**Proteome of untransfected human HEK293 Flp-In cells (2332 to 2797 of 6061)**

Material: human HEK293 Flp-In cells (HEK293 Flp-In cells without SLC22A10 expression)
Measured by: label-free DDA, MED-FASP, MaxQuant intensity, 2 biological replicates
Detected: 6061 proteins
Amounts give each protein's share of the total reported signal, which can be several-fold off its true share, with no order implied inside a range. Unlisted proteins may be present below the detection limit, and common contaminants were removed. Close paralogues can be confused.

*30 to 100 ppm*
ABI1 Abl interactor 1
ABRACL Costars family protein ABRACL
ACBD5 Acyl-CoA-binding domain-containing protein 5
ACO1 Cytoplasmic aconitate hydratase
AMFR E3 ubiquitin-protein ligase AMFR
AP2S1 AP-2 complex subunit sigma
AP3M1 AP-3 complex subunit mu-1
ARL6IP5 PRA1 family protein 3
ARPC1A Actin-related protein 2/3 complex subunit 1A
ARPC1B Actin-related protein 2/3 complex subunit 1B
ATL2 Atlastin-2
ATP6V1E1 V-type proton ATPase subunit E 1
BCOR BCL-6 corepressor
BOD1L1 Biorientation of chromosomes in cell division protein 1-like 1
BRD7 Bromodomain-containing protein 7
C11orf98 Uncharacterized protein C11orf98
CARHSP1 Calcium-regulated heat-stable protein 1
CASK Peripheral plasma membrane protein CASK
CBS Cystathionine beta-synthase
CCDC51 Mitochondrial potassium channel
CENPF Centromere protein F
CFAP20 Cilia- and flagella-associated protein 20
CFDP1 Craniofacial development protein 1
CHD1L Chromodomain-helicase-DNA-binding protein 1-like
CHD2 Chromodomain-helicase-DNA-binding protein 2
CHMP5 Charged multivesicular body protein 5
CLCC1 Chloride channel CLIC-like protein 1
CLNS1A Methylosome subunit pICln
CMC2 COX assembly mitochondrial protein 2 homolog
COMTD1 Catechol O-methyltransferase domain-containing protein 1
COQ9 Ubiquinone biosynthesis protein COQ9, mitochondrial
CORO1B Coronin-1B
CREB1 Cyclic AMP-responsive element-binding protein 1
CRK Adapter molecule crk
CRTAP Cartilage-associated protein
CUL2 Cullin-2
DHX37 Probable ATP-dependent RNA helicase DHX37
DHX8 ATP-dependent RNA helicase DHX8
DLG1 Disks large homolog 1
DNAJC10 DnaJ homolog subfamily C member 10
DNAJC19 Mitochondrial import inner membrane translocase subunit TIM14
EHMT2 Histone-lysine N-methyltransferase EHMT2
EIF2A Eukaryotic translation initiation factor 2A
EIF2B3 Translation initiation factor eIF2B subunit gamma
EPS15L1 Epidermal growth factor receptor substrate 15-like 1
ESYT2 Extended synaptotagmin-2
FAHD1 Oxaloacetate tautomerase FAHD1, mitochondrial
FASTKD2 FAST kinase domain-containing protein 2, mitochondrial
FDX1 Adrenodoxin, mitochondrial
FLII Protein flightless-1 homolog
FNDC3A Fibronectin type-III domain-containing protein 3A
G3BP2 Ras GTPase-activating protein-binding protein 2
GALNT7 N-acetylgalactosaminyltransferase 7
GDPD1 Lysophospholipase D GDPD1
GLB1 Beta-galactosidase
GNG12 Guanine nucleotide-binding protein G(I)/G(S)/G(O) subunit gamma-12
GNPDA1 Glucosamine-6-phosphate deaminase 1
GNS N-acetylglucosamine-6-sulfatase
GPT2 Alanine aminotransferase 2
GRAMD1A Protein Aster-A
GSK3A Glycogen synthase kinase-3 alpha
GTF2F1 General transcription factor IIF subunit 1
HAX1 HCLS1-associated protein X-1
HBS1L HBS1-like protein
HMGN1 Non-histone chromosomal protein HMG-14
HSBP1 Heat shock factor-binding protein 1
HYPK Huntingtin-interacting protein K
IDH3G Isocitrate dehydrogenase [NAD] subunit gamma, mitochondrial
IER3IP1 Immediate early response 3-interacting protein 1
IGF2R Cation-independent mannose-6-phosphate receptor
ILKAP Integrin-linked kinase-associated serine/threonine phosphatase 2C
IRF2BP1 Interferon regulatory factor 2-binding protein 1
ISCU Iron-sulfur cluster assembly enzyme ISCU
KDM2A Lysine-specific demethylase 2A
KIF4A Chromosome-associated kinesin KIF4A
LAMA5 Laminin subunit alpha-5
LGMN Legumain
LLPH Protein LLP homolog
LRRC40 Leucine-rich repeat-containing protein 40
LRRC41 Leucine-rich repeat-containing protein 41
LSM3 U6 snRNA-associated Sm-like protein LSm3
LYPLA1 Acyl-protein thioesterase 1
LYPLAL1 Lysophospholipase-like protein 1
MCU Calcium uniporter protein, mitochondrial
MGST3 Glutathione S-transferase 3, mitochondrial
MICOS13 MICOS complex subunit MIC13
MICU2 Calcium uptake protein 2, mitochondrial
MMGT1 ER membrane protein complex subunit 5
MOB1A/MOB1B MOB kinase activator 1A
MORF4L1 Mortality factor 4-like protein 1
MRPL13 Large ribosomal subunit protein uL13m
MRPL17 Large ribosomal subunit protein bL17m
MRPL19 Large ribosomal subunit protein bL19m
MRPL2 Large ribosomal subunit protein uL2m
MRPL23 Large ribosomal subunit protein uL23m
MRPL24 Large ribosomal subunit protein uL24m
MRPL28 Large ribosomal subunit protein bL28m
MRPL4 Large ribosomal subunit protein uL4m
MRPL48 Large ribosomal subunit protein mL48
MRPS18A Large ribosomal subunit protein mL66
MRPS24 Small ribosomal subunit protein uS3m
MRPS6 Small ribosomal subunit protein bS6m
MYCBP c-Myc-binding protein
MYG1 MYG1 exonuclease
NAE1 NEDD8-activating enzyme E1 regulatory subunit
NAP1L4 Nucleosome assembly protein 1-like 4
NDUFA7 NADH dehydrogenase [ubiquinone] 1 alpha subcomplex subunit 7
NDUFB1 NADH dehydrogenase [ubiquinone] 1 beta subcomplex subunit 1
NDUFB3 NADH dehydrogenase [ubiquinone] 1 beta subcomplex subunit 3
NLE1 Notchless protein homolog 1
NOSIP Nitric oxide synthase-interacting protein
NUP35 Nucleoporin NUP35
OSBPL9 Oxysterol-binding protein-related protein 9
OXSR1 Serine/threonine-protein kinase OSR1
PAFAH1B2 Platelet-activating factor acetylhydrolase IB subunit alpha2
PAPOLA Poly(A) polymerase alpha
PAXBP1 PAX3- and PAX7-binding protein 1
PDCD10 Programmed cell death protein 10
PDCD2L Programmed cell death protein 2-like
PDXDC1 Pyridoxal-dependent decarboxylase domain-containing protein 1
PIGN GPI ethanolamine phosphate transferase 1
PINX1 PIN2/TERF1-interacting telomerase inhibitor 1
PITHD1 PITH domain-containing protein 1
PKN2 Serine/threonine-protein kinase N2
PLS1 Plastin-1
PLXNA1 Plexin-A1
POLA1 DNA polymerase alpha catalytic subunit
POM121C Nuclear envelope pore membrane protein POM 121C
PPHLN1 Periphilin-1
PPOX Protoporphyrinogen oxidase
PPP1R9B Neurabin-2
PPP4C Serine/threonine-protein phosphatase 4 catalytic subunit
PPP6R3 Serine/threonine-protein phosphatase 6 regulatory subunit 3
PRAF2 PRA1 family protein 2
PTGES2 Prostaglandin E synthase 2
PTRHD1 Putative peptidyl-tRNA hydrolase PTRHD1
PYM1 Partner of Y14 and mago
RAB5A Ras-related protein Rab-5A
RAI14 Ankycorbin
RHOB Rho-related GTP-binding protein RhoB
ROMO1 Reactive oxygen species modulator 1
RPP30 Ribonuclease P protein subunit p30
RWDD1 RWD domain-containing protein 1
SARM1 NAD(+) hydrolase SARM1
SCAMP2 Secretory carrier-associated membrane protein 2
SCAMP3 Secretory carrier-associated membrane protein 3
SCRN1 Secernin-1
SEC62 Translocation protein SEC62
SH3GL1 Endophilin-A2
SH3GLB1 Endophilin-B1
SLC25A12 Electrogenic aspartate/glutamate antiporter SLC25A12, mitochondrial
SLC25A22 Mitochondrial glutamate carrier 1
SLC27A4 Long-chain fatty acid transport protein 4
SMAP Small acidic protein
SMN1 Survival motor neuron protein
SORD Sorbitol dehydrogenase
SORT1 Sortilin
SUZ12 Polycomb protein SUZ12
TCF20 Transcription factor 20
TIMM23/TIMM23B Mitochondrial import inner membrane translocase subunit Tim23
TIPRL TIP41-like protein
TLE3 Transducin-like enhancer protein 3
TMED3 Transmembrane emp24 domain-containing protein 3
TMEM201 Transmembrane protein 201
TMEM65 Transmembrane protein 65
TOX4 TOX high mobility group box family member 4
TPP1 Tripeptidyl-peptidase 1
TRMT2A tRNA (uracil-5-)-methyltransferase homolog A
TTC1 Tetratricopeptide repeat protein 1
UBE2V2 Ubiquitin-conjugating enzyme E2 variant 2
UBE4A Ubiquitin conjugation factor E4 A
UBQLN2 Ubiquilin-2
UQCR10 Cytochrome b-c1 complex subunit 9
USP10 Ubiquitin carboxyl-terminal hydrolase 10
WIZ Protein Wiz
YY1 Transcriptional repressor protein YY1
ZCCHC3 Zinc finger CCHC domain-containing protein 3

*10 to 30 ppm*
AASDHPPT L-aminoadipate-semialdehyde dehydrogenase-phosphopantetheinyl transferase
ABT1 Activator of basal transcription 1
ADI1 Acireductone dioxygenase
ADISSP Adipose-secreted signaling protein
AGFG1 Arf-GAP domain and FG repeat-containing protein 1
AGRN Agrin
AK6 Adenylate kinase isoenzyme 6
ALG8 Dolichyl pyrophosphate Glc1Man9GlcNAc2 alpha-1,3-glucosyltransferase
ALG9 Alpha-1,2-mannosyltransferase ALG9
ANAPC5 Anaphase-promoting complex subunit 5
ANK2 Ankyrin-2
AP3S1 AP-3 complex subunit sigma-1
APOO MICOS complex subunit MIC26
ARF5 ADP-ribosylation factor 5
ARL2 ADP-ribosylation factor-like protein 2
ARL6IP4 ADP-ribosylation factor-like protein 6-interacting protein 4
ARPC5 Actin-related protein 2/3 complex subunit 5
ASAH1 Acid ceramidase
ATP5F1D ATP synthase F(1) complex subunit delta, mitochondrial
ATP6AP1 V-type proton ATPase subunit S1
ATP6AP2 Renin receptor
ATP6V1C1 V-type proton ATPase subunit C 1
ATP6V1G1 V-type proton ATPase subunit G 1
BCKDK Branched-chain alpha-ketoacid dehydrogenase kinase
BLM RecQ-like DNA helicase BLM
BPHL Serine hydrolase BPHL
BRD3 Bromodomain-containing protein 3
BRD8 Bromodomain-containing protein 8
C2orf49 Ashwin
CA2 Carbonic anhydrase 2
CAB39 Calcium-binding protein 39
CALD1 Caldesmon
CAMLG Guided entry of tail-anchored proteins factor CAMLG
CARS1 Cysteine--tRNA ligase, cytoplasmic
CCDC59 Thyroid transcription factor 1-associated protein 26
CCDC6 Coiled-coil domain-containing protein 6
CCNK Cyclin-K
CD59 CD59 glycoprotein
CD99 CD99 antigen
CDIPT CDP-diacylglycerol--inositol 3-phosphatidyltransferase
CDK4 Cyclin-dependent kinase 4
CDK5 Cyclin-dependent kinase 5
CENPB Major centromere autoantigen B
CEP131 Centrosomal protein of 131 kDa
CEP250 Centrosome-associated protein CEP250
CEPT1 Choline/ethanolaminephosphotransferase 1
CFAP298 Cilia- and flagella-associated protein 298
CHD3 Chromodomain-helicase-DNA-binding protein 3
CHMP2A Charged multivesicular body protein 2a
CHP1 Calcineurin B homologous protein 1
CIAO1 Probable cytosolic iron-sulfur protein assembly protein CIAO1
CISD3 CDGSH iron-sulfur domain-containing protein 3, mitochondrial
CLASP2 CLIP-associating protein 2
CLTB Clathrin light chain B
CMBL Carboxymethylenebutenolidase homolog
CNIH1 Protein cornichon homolog 1
CNPY3 Protein canopy homolog 3
COL14A1 Collagen alpha-1(XIV) chain
COL18A1 Collagen alpha-1(XVIII) chain
COPS7A COP9 signalosome complex subunit 7a
COPS8 COP9 signalosome complex subunit 8
COQ5 2-methoxy-6-polyprenyl-1,4-benzoquinol methylase, mitochondrial
COQ8B Atypical kinase COQ8B, mitochondrial
COX7A2L Cytochrome c oxidase subunit 7A2-like, mitochondrial
CREG1 Protein CREG1
CSNK1A1 Casein kinase I isoform alpha
CSRP1 Cysteine and glycine-rich protein 1
CUL4A Cullin-4A
CUX1 Homeobox protein cut-like 1
CWF19L1 CWF19-like protein 1
CZIB CXXC motif containing zinc binding protein
DAG1 Dystroglycan 1
DCTN3 Dynactin subunit 3
DHRS7B Dehydrogenase/reductase SDR family member 7B
DHX33 ATP-dependent RNA helicase DHX33
DIS3L2 DIS3-like exonuclease 2
DMAP1 DNA methyltransferase 1-associated protein 1
DNAJC16 DnaJ homolog subfamily C member 16
DNAJC3 DnaJ homolog subfamily C member 3
DNMT3A DNA (cytosine-5)-methyltransferase 3A
DRG2 Developmentally-regulated GTP-binding protein 2
DYNC1LI2 Cytoplasmic dynein 1 light intermediate chain 2
DYNLRB1 Dynein light chain roadblock-type 1
EDC3 Enhancer of mRNA-decapping protein 3
EFHD2 EF-hand domain-containing protein D2
EHMT1 Histone-lysine N-methyltransferase EHMT1
EIF2B2 Translation initiation factor eIF2B subunit beta
EIF2B5 Translation initiation factor eIF2B subunit epsilon
ELOVL1 Very long chain fatty acid elongase 1
EMC4 ER membrane protein complex subunit 4
EMC7 Endoplasmic reticulum membrane protein complex subunit 7
ENOPH1 Enolase-phosphatase E1
ERAL1 GTPase Era, mitochondrial
ERBIN Erbin
ERG28 Ergosterol biosynthetic protein 28 homolog
ERGIC1 Endoplasmic reticulum-Golgi intermediate compartment protein 1
EXOSC1 Exosome complex component CSL4
EZH2 Histone-lysine N-methyltransferase EZH2
FBN2 Fibrillin-2
FKBP2 Peptidyl-prolyl cis-trans isomerase FKBP2
FMR1 Fragile X messenger ribonucleoprotein 1
FTH1 Ferritin heavy chain
FUCA1 Tissue alpha-L-fucosidase
FUCA2 Plasma alpha-L-fucosidase
GAPVD1 GTPase-activating protein and VPS9 domain-containing protein 1
GARRE1 Granule associated Rac and RHOG effector protein 1
GGCX Vitamin K-dependent gamma-carboxylase
GLUL Glutamine synthetase
GMDS GDP-mannose 4,6 dehydratase
GNAI1 Guanine nucleotide-binding protein G(i) subunit alpha-1
GOLGA2 Golgin subfamily A member 2
GOPC Golgi-associated PDZ and coiled-coil motif-containing protein
GORASP2 Golgi reassembly-stacking protein 2
GPATCH8 G patch domain-containing protein 8
GSS Glutathione synthetase
GSTZ1 Maleylacetoacetate isomerase
H0YC42 Tumor protein D52
HARS2 Histidine--tRNA ligase, mitochondrial
HEBP1 Heme-binding protein 1
HEBP2 Heme-binding protein 2
HLA-C HLA class I histocompatibility antigen, C alpha chain
HSDL1 Inactive hydroxysteroid dehydrogenase-like protein 1
HSPA14 Heat shock 70 kDa protein 14
IPO11 Importin-11
IPO8 Importin-8
IQCB1 IQ calmodulin-binding motif-containing protein 1
IRF2BP2 Interferon regulatory factor 2-binding protein 2
ITGA2 Integrin alpha-2
JAM3 Junctional adhesion molecule C
KDM3B Lysine-specific demethylase 3B
KIF1A Kinesin-like protein KIF1A
KIF20A Kinesin-like protein KIF20A
KIFC1 Kinesin-like protein KIFC1
KYAT3 Kynurenine--oxoglutarate transaminase 3
L2HGDH L-2-hydroxyglutarate dehydrogenase, mitochondrial
LACTB2 Endoribonuclease LACTB2
LAMTOR1 Ragulator complex protein LAMTOR1
LLGL1 Lethal(2) giant larvae protein homolog 1
LNPEP Leucyl-cystinyl aminopeptidase
LPCAT3 Lysophospholipid acyltransferase 5
LRRFIP1 Leucine-rich repeat flightless-interacting protein 1
LYRM4 LYR motif-containing protein 4
LYRM7 Complex III assembly factor LYRM7
M6PR Cation-dependent mannose-6-phosphate receptor
MAL2 Protein MAL2
MAN2B1 Lysosomal alpha-mannosidase
MAP1S Microtubule-associated protein 1S
MAPRE2 Microtubule-associated protein RP/EB family member 2
MAU2 MAU2 chromatid cohesion factor homolog
MDP1 Magnesium-dependent phosphatase 1
MEAF6 Chromatin modification-related protein MEAF6
MECR Enoyl-[acyl-carrier-protein] reductase, mitochondrial
MED1 Mediator of RNA polymerase II transcription subunit 1
MED23 Mediator of RNA polymerase II transcription subunit 23
MED24 Mediator of RNA polymerase II transcription subunit 24
MGA MAX gene-associated protein
MGAT2 Alpha-1,6-mannosyl-glycoprotein 2-beta-N-acetylglucosaminyltransferase
MGST1 Microsomal glutathione S-transferase 1
MIA2 Melanoma inhibitory activity protein 2
MICOS10 MICOS complex subunit MIC10
MOXD1 DBH-like monooxygenase protein 1
MPZL1 Myelin protein zero-like protein 1
MRPL16 Large ribosomal subunit protein uL16m
MRPL32 Large ribosomal subunit protein bL32m
MRPL41 Large ribosomal subunit protein mL41
MRPL43 Large ribosomal subunit protein mL43
MRPL50 Large ribosomal subunit protein mL50
MRPL58 Large ribosomal subunit protein mL62
MRPS14 Small ribosomal subunit protein uS14m
MRPS17 Small ribosomal subunit protein uS17m
MRPS18B Small ribosomal subunit protein mS40
MRRF Ribosome-recycling factor, mitochondrial
MSI1 RNA-binding protein Musashi homolog 1
MSMO1 Methylsterol monooxygenase 1
MT-CYB Cytochrome b
MTARC1 Mitochondrial amidoxime-reducing component 1
MYO5A Unconventional myosin-Va
NAPG Gamma-soluble NSF attachment protein
NAPRT Nicotinate phosphoribosyltransferase
NARS2 Asparaginyl-tRNA synthetase
NBAS NBAS subunit of NRZ tethering complex
NCKIPSD NCK-interacting protein with SH3 domain
NDUFB6 NADH dehydrogenase [ubiquinone] 1 beta subcomplex subunit 6
NEDD8 Ubiquitin-like protein NEDD8
NELFB Negative elongation factor B
NMD3 60S ribosomal export protein NMD3
NME3 Nucleoside diphosphate kinase 3
NOL8 Nucleolar protein 8
NPTN Neuroplastin
NRDC Nardilysin
NRM Nurim
NT5C3B 7-methylguanosine phosphate-specific 5'-nucleotidase
OCRL Inositol polyphosphate 5-phosphatase OCRL
OGA Protein O-GlcNAcase
ORC3 Origin recognition complex subunit 3
ORC4 Origin recognition complex subunit 4
P3H3 Prolyl 3-hydroxylase 3
PARL Presenilin-associated rhomboid-like protein, mitochondrial
PC Pyruvate carboxylase, mitochondrial
PCBD1 Pterin-4-alpha-carbinolamine dehydratase
PCCA Propionyl-CoA carboxylase alpha chain, mitochondrial
PDE12 2',5'-phosphodiesterase 12
PDXK Pyridoxal kinase
PHC2 Polyhomeotic-like protein 2
PHF14 PHD finger protein 14
PLBD2 Putative phospholipase B-like 2
PML Protein PML
PNISR Arginine/serine-rich protein PNISR
PODXL Podocalyxin
POFUT1 GDP-fucose protein O-fucosyltransferase 1
POLD2 DNA polymerase delta subunit 2
POP1 Ribonucleases P/MRP protein subunit POP1
PPM1F Protein phosphatase 1F
PPP6C Serine/threonine-protein phosphatase 6 catalytic subunit
PSMF1 Proteasome inhibitor PI31 subunit
PSMG1 Proteasome assembly chaperone 1
PTDSS1 Phosphatidylserine synthase 1
PTPA Serine/threonine-protein phosphatase 2A activator
PUS7 Pseudouridylate synthase 7 homolog
RAB23 Ras-related protein Rab-23
RAB32 Ras-related protein Rab-32
RAB3GAP2 Rab3 GTPase-activating protein non-catalytic subunit
RAB4A Ras-related protein Rab-4A
RALA Ras-related protein Ral-A
RBM15B Putative RNA-binding protein 15B
RBM19 Probable RNA-binding protein 19
RHOC Rho-related GTP-binding protein RhoC
RIDA 2-iminobutanoate/2-iminopropanoate deaminase
RNF185 E3 ubiquitin-protein ligase RNF185
RNF20 E3 ubiquitin-protein ligase BRE1A
RNF5 E3 ubiquitin-protein ligase RNF5
RP2 Protein XRP2
RPAP3 RNA polymerase II-associated protein 3
RPP38 Ribonuclease P protein subunit p38
RPS19BP1 Active regulator of SIRT1
RRAS2 Ras-related protein R-Ras2
S100A13 Protein S100-A13
SEC23B Protein transport protein Sec23B
SEL1L Protein sel-1 homolog 1
SEPTIN8 Septin-8
SESTD1 SEC14 domain and spectrin repeat-containing protein 1
SFXN2 Sideroflexin-2
SHKBP1 SH3KBP1-binding protein 1
SKIC2 Superkiller complex protein 2
SKIC3 Superkiller complex protein 3
SLC25A15 Mitochondrial ornithine transporter 1
SLC25A19 Mitochondrial thiamine pyrophosphate carrier
SLC30A1 Proton-coupled zinc antiporter SLC30A1
SLC7A1 High affinity cationic amino acid transporter 1
SLFN11 Schlafen family member 11
SMPDL3B Acid sphingomyelinase-like phosphodiesterase 3b
SNX5 Sorting nexin-5
SNX6 Sorting nexin-6
SP1 Transcription factor Sp1
SPART Spartin
SPR Sepiapterin reductase
SRCAP Helicase SRCAP
STAT1 Signal transducer and activator of transcription 1-alpha/beta
STX5 Syntaxin-5
STX8 Syntaxin-8
SYNJ2BP Synaptojanin-2-binding protein
TBL1XR1 F-box-like/WD repeat-containing protein TBL1XR1
TDRKH Tudor and KH domain-containing protein
TERF2 Telomeric repeat-binding factor 2
TFCP2 Alpha-globin transcription factor CP2
TIMM17B Mitochondrial import inner membrane translocase subunit Tim17-B
TJP2 Tight junction protein 2
TMEM11 Transmembrane protein 11, mitochondrial
TPD52L1 Tumor protein D53
TRABD TraB domain-containing protein
TRAPPC3 Trafficking protein particle complex subunit 3
TRMT6 tRNA (adenine(58)-N(1))-methyltransferase non-catalytic subunit TRM6
TUBGCP2 Gamma-tubulin complex component 2
TYMS Thymidylate synthase
UBR5 E3 ubiquitin-protein ligase UBR5
UBXN1 UBX domain-containing protein 1
UBXN7 UBX domain-containing protein 7
UFSP2 Ufm1-specific protease 2
UGDH UDP-glucose 6-dehydrogenase
VKORC1 Vitamin K epoxide reductase complex subunit 1
VKORC1L1 Vitamin K epoxide reductase complex subunit 1-like protein 1
VPS13A Intermembrane lipid transfer protein VPS13A
WAPL Wings apart-like protein homolog
WBP2 WW domain-binding protein 2
WDR74 WD repeat-containing protein 74
YME1L1 ATP-dependent zinc metalloprotease YME1L1
ZC3H15 Zinc finger CCCH domain-containing protein 15
ZMYND8 MYND-type zinc finger-containing chromatin reader ZMYND8
ZNF711 Zinc finger protein 711